== gtf2f2a (General transcription factor IIF subunit 2) in Danio rerio [A7MCQ3] ==

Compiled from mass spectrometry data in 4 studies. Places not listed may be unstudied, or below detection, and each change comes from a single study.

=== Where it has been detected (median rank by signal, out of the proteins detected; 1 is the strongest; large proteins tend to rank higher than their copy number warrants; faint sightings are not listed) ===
• liver — rank 2600 of 5200 (1 study)
• larval trunk — rank 2900 of 5700 (1 study)
• atrium — rank 2900 of 5300 (1 study)
• ventricle — rank 2900 of 5000 (1 study)
• PAC2 cells — rank 3900 of 6400 (1 study)